Title: 9-Methyluric acid

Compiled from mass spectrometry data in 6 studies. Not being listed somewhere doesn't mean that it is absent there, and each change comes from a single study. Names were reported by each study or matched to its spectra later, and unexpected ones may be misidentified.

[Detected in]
* blood plasma (Homo sapiens) — 2 studies
* saliva (Homo sapiens) — 1 study
* blood serum (Homo sapiens) — 1 study
* urine (Homo sapiens) — 1 study

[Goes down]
* breast cancer vs healthy control — blood plasma of adult women — 1.7-fold (n=30)